# Saccharomyces cerevisiae VAR1 (Small ribosomal subunit protein uS3m)

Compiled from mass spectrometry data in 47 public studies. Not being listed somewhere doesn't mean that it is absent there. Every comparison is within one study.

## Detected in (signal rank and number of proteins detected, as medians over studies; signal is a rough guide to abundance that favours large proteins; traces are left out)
• cultured cells	no. 1900 of 3700 (37 studies, middle half 1500 to 2100)

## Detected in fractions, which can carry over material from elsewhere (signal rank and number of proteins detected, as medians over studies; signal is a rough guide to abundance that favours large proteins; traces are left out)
• cultured cells, mitochondria	no. 260 of 2600 (5 studies, 78 to 510)
• cultured cells, 3,000 g pellet	no. 940 of 3900 (1 study)
• cultured cells, carbonate-washed membranes	no. 820 of 2900 (1 study)
• cultured cells, 1,000 g pellet	no. 1100 of 3900 (1 study)
• cultured cells, chromatin	no. 1200 of 4000 (1 study)

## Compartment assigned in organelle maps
• mitochondrion	yeast cells

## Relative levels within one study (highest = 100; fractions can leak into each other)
• fractions of cultured cells: carbonate-washed membranes 100, crude membranes 49, whole 32, ER membranes, Rtn1 immunoisolation 9
• fractions of cultured cells: 3,000 g pellet 100, 1,000 g pellet 84, 78,000 g pellet 27, 6,000 g pellet 24, down to 12,000 g pellet 3

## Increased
• rrp6 deletion vs wild type, both naive [Saccharomyces cerevisiae BY4741 rrp6 deletion cells vs Saccharomyces cerevisiae BY4741 wild-type cells]: 5.4x (n=4)
• pho81 deletion vs wild type, both under phosphate starvation [Saccharomyces cerevisiae W303-derived yeast cells]: 1.9x (n=3)
• atg13 pho81 double deletion vs wild type, both under phosphate starvation [Saccharomyces cerevisiae W303-derived yeast cells]: 1.6x (n=3)
• ethanol vs glucose as carbon source, wild type [Saccharomyces cerevisiae cells]: 2.5x (n=4)

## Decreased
• 2 h recovery vs YPE growth, wild type [Saccharomyces cerevisiae cells]: 1.6x (n=3)
• 37 °C vs 23 °C in wild type [mitochondria isolated from Saccharomyces cerevisiae YPH499 cells]: 1.7x (n=4)

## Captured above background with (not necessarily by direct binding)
• HA-PUB1 WT pull-down vs background control pull-down [anti-HA pull-downs from Saccharomyces cerevisiae cell lysates]: 4.8x (n=5)
• Prp43-TAP pull-down vs untagged control pull-down [TAP pull-downs from Saccharomyces cerevisiae BY4741 cells grown in YPD]: quantified only in Prp43-TAP (n=4)
• Pwp2-GFP pull-down vs GFP alone, both with b2-DHFR clogger induced [GFP-Trap pull-downs from baker's yeast cells]: quantified only in Pwp2 clogger (n=4)
• FLAG-tagged Jlp2 pull-down vs HA-tagged Jlp2 control [anti-FLAG pull-downs from Saccharomyces cerevisiae cells]: 18x (n=4)